**Mus musculus Sec61a2 – Protein transport protein Sec61 subunit alpha isoform 2**

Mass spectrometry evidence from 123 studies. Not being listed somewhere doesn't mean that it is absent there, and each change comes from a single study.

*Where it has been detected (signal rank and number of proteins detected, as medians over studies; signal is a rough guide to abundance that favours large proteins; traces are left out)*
  oocytes [no. 620 of 4700 (2 studies, 370 to 870)]
  thoracic aorta [no. 1000 of 7900 (1 study)]
  spermatocytes [no. 1100 of 7000 (1 study)]
  cardiomyocytes [no. 1200 of 5500 (1 study)]
  T cells [no. 1500 of 7400 (1 study)]
  primary neurons [no. 1900 of 9200 (1 study)]
  forebrain excitatory neurons [no. 1400 of 4700 (1 study)]
  spermatogonia [no. 2100 of 7300 (1 study)]
  cardiac outflow tract [no. 1900 of 6200 (1 study)]
  quadriceps muscle [no. 1700 of 4700 (2 studies, 1200 to 2200)]
  gastrocnemius muscle [no. 1600 of 4100 (3 studies, 960 to 2700)]
  dorsal root ganglion [no. 2200 of 7900 (3 studies, 1800 to 3300)]
  C2C12 myotubes [no. 1700 of 4700 (2 studies, 1300 to 2100)]
  cortical neurons [no. 2100 of 6000 (3 studies, 1300 to 2100)]
  ML-1 cells [no. 2300 of 7100 (1 study)]
  cerebral cortex [no. 2400 of 7100 (4 studies, 1900 to 5700)]
  embryonic cerebral cortex [no. 2200 of 6200 (2 studies, 1200 to 3300)]
  neuroblastoma tumor [no. 2800 of 8200 (2 studies, 1200 to 4300)]
  skeletal muscle [no. 1800 of 3600 (5 studies, 580 to 2500)]
  spinal cord stem cell cultures [no. 2700 of 7700 (1 study)]
  tibialis anterior muscle [no. 1700 of 2800 (1 study)]
  pancreatic cancer organoids [no. 2300 of 5100 (1 study)]
  colon (Mus musculus with Citrobacter rodentium) [no. 2200 of 4700 (1 study)]
  round spermatids [no. 2600 of 6100 (2 studies, 1800 to 3300)]
  brown adipose tissue [no. 2600 of 6100 (3 studies, 1900 to 5100)]
  IMG microglial cells [no. 2900 of 7300 (1 study)]
  soleus muscle [no. 2500 of 5100 (2 studies, 2200 to 2800)]
  hippocampal neurons [no. 3000 of 7300 (2 studies, 1900 to 4100)]
  Th17 cells [no. 2000 of 3100 (1 study)]
  calvaria [no. 2400 of 4600 (1 study)]
  inhibitory forebrain neurons [no. 2300 of 3800 (1 study)]
  hippocampus [no. 3200 of 6700 (9 studies, middle half 2900 to 3700)]
  BV-2 cells [no. 3600 of 8100 (1 study)]
  thalamus [no. 3800 of 8800 (1 study)]
  GT1-7 cells [no. 2600 of 4200 (1 study)]
  Neuro-2a cells [no. 3500 of 7200 (2 studies, 2400 to 4500)]
  pelvis [no. 3200 of 6100 (1 study)]
  cortex [no. 3400 of 6700 (1 study)]
  cerebellum [no. 3400 of 6500 (2 studies, 2000 to 4800)]
  forearm bone [no. 3400 of 6400 (1 study)]
  MEF cells [no. 3100 of 5100 (1 study)]
  striatum [no. 4000 of 8300 (2 studies, 3600 to 4400)]
  retina [no. 3400 of 5900 (2 studies, 3300 to 3500)]
  heart [no. 3300 of 5400 (2 studies, 2900 to 3700)]
  hippocampal graft (Homo sapiens with Mus musculus) [no. 3900 of 7600 (1 study)]
  brainstem [no. 3200 of 5000 (2 studies, 2300 to 4100)]
  femur [no. 3600 of 6200 (1 study)]
  embryonic fibroblasts [no. 3800 of 6900 (9 studies, middle half 2800 to 4100)]
  left ventricle [no. 3300 of 5000 (2 studies, 3200 to 3400)]
  fibroblasts [no. 4200 of 7900 (1 study)]
  calvarial osteoblasts [no. 3300 of 4800 (1 study)]
  head [no. 3600 of 5800 (1 study)]
  subcutaneous adipose tissue [no. 4400 of 8700 (1 study)]
  hypothalamus [no. 3800 of 6300 (3 studies, 3400 to 4400)]
  brain [no. 3800 of 6100 (15 studies, middle half 3300 to 4000)]
  embryo [no. 3700 of 5700 (1 study)]
  visceral adipose tissue [no. 4600 of 8700 (1 study)]
  testis [no. 4600 of 8400 (3 studies, 2200 to 5700)]
  mini-oocytes [no. 4100 of 6000 (1 study)]
  anterior presomitic mesoderm [no. 4700 of 7500 (1 study)]
  lung fibroblasts [no. 4600 of 7100 (1 study)]
  posterior presomitic mesoderm [no. 4700 of 7400 (1 study)]
  somites [no. 4700 of 7500 (1 study)]
  prefrontal cortex [no. 4300 of 6200 (3 studies, 2800 to 4400)]
  brain endothelial cells [no. 4800 of 7200 (1 study)]
  MIN6 cells [no. 5300 of 8300 (1 study)]

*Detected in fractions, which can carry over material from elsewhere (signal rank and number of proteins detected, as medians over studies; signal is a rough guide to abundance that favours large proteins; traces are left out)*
  testis, extracellular vesicles [no. 150 of 500 (1 study)]
  cerebral cortex, synaptosomes [no. 990 of 8100 (1 study)]
  hippocampus, synaptosomes [no. 1100 of 8100 (1 study)]
  liver, nuclear extract [no. 1000 of 6500 (1 study)]
  cortical neuron soma, soma [no. 1400 of 5800 (1 study)]
  cerebral cortex, cytosol [no. 1700 of 8200 (1 study)]

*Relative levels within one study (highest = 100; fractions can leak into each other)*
  brain 100, liver 84, kidney 47
  BV-2 cells 100, cultured microglia 21, microglia 5
  skeletal muscle 100, brain 74, gonadal adipose tissue 31, subcutaneous white adipose tissue 29
  dorsal root ganglion 100, dorsal spinal cord 63
  fractions of neural stem cells: nucleus 100, whole 64, cytosol 27
  fractions of 4T1 cells: 2800 g pellet 100, blebbisomes 49, large extracellular vesicles 31, motile vesicles 21, down to small extracellular vesicles 1

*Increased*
  splenic follicular B cells from mice, sorted and activated in culture with anti-IgM and IL-4 for 24 h | Myc knockout vs control | 3.4× (n=3)
  splenic CD23+ B cells from mice, purified and stimulated in vitro | TLR9 ligand added vs none, in wild-type B cells stimulated with anti-IgM and anti-CD40 | 1.3× (n=4)
  B cells purified from lymph nodes of adult C57BL/6 mice | anti-CD40 + IL-4 (40 h) vs naive | 1.7× (n=3)
  B cells purified from lymph nodes of adult C57BL/6 mice | anti-IgM (40 h) vs naive | 1.6× (n=3)
  B cells purified from lymph nodes of adult C57BL/6 mice | anti-IgM + anti-CD40 (40 h) vs naive | 1.8× (n=3)
  B cells purified from lymph nodes of adult C57BL/6 mice | anti-IgM + anti-CD40 + IL-4 (40 h) vs naive | 1.8× (n=3)
  B cells purified from lymph nodes of adult C57BL/6 mice | anti-IgM + IL-4 (40 h) vs naive | 1.7× (n=3)
  CD8+ T cells from wild-type mice | CD3/CD28 stimulation for 48 h vs not stimulated, Foxk1 knockout | quantified only in KO 48 h (n=4)
  EpCAM+ colonic epithelial cells sorted from distal colon of C57BL/6 mice | wild-type C. rodentium-attached cells (6 dpi) vs uninfected | 1.6× (n=3)
  EpCAM+ colonic epithelial cells sorted from distal colon of C57BL/6 mice | CRM12 C. rodentium-attached cells (6 dpi) vs uninfected | 1.5× (n=3)
  mouse embryonic fibroblasts and early iPSC colonies during reprogramming with Yamanaka factors | CYLD-deficient vs wild-type, day 3 of reprogramming | 1.9× (n=3)
  mouse embryonic fibroblasts and early iPSC colonies during reprogramming with Yamanaka factors | CYLD-deficient vs wild-type, day 4 of reprogramming | 2× (n=3)
  Lin-negative leukemia stem cells sorted from spleens of leukemic mice | Slc6a6 (TauT) knockout vs wild type | 1.7× (n=5)
  quiescent primary lung fibroblasts from mice, grown to confluence in culture | 450 mOsm/l medium vs 350 mOsm/l control, both at 37 °C | 1.3× (n=2)
  CD11b-positive microglia isolated from cerebrum of mice | APP NL-G-F knock-in vs wild type, 12 months old | 2.1× (n=3)

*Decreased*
  brain of C57BL/6J mice | 4 weeks vs 1 week of age | 1.5× (n=9)
  brown adipose tissue of adult mice | germline Ucp1 knockout vs wild type | 1.3× (n=8)
  quiescent primary lung fibroblasts from mice, grown to confluence in culture | 32 °C vs 37 °C, both in 350 mOsm/l medium | 1.5× (n=2)

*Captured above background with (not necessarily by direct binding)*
  RNA-bound peptides from brain cells of 12-week-old wild-type and R6/2 Huntington's disease model mice | UV cross-linked vs non-cross-linked, wild type | 56× (n=5)
  RNA-bound peptides from brain cells of 12-week-old wild-type and R6/2 Huntington's disease model mice | UV cross-linked vs non-cross-linked, R6/2 model | 37× (n=5)
  TRAP eluates from hearts of RiboTag mice | HA ribosome pull-down vs control without HA, sham surgery | 2.1× (n=4)

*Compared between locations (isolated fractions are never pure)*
  extracellular vesicles from mouse 4T1 breast cancer cells | MoVes vs small EVs | 17× higher (n=3)
  Mus musculus | dorsal spinal cord vs dorsal root ganglia | 1.6× lower (n=6)
  Mus musculus | kidney vs brain | 2.1× lower (n=2)
  Mus musculus nuclear extract | kidney vs liver, ZT4 | 7.1× lower (n=3)
  mouse neural stem cells | nucleus vs cytosol | 3.8× higher (n=4)